## A0A480RQY4 – Myosin-10 in Sus scrofa

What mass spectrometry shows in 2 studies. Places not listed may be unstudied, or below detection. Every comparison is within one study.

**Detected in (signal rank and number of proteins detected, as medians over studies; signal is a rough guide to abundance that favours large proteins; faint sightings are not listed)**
  heart — no. 320 of 1400 (1 study)
  small intestine submucosa — no. 530 of 1300 (1 study)
  vocal fold — no. 800 of 1600 (1 study)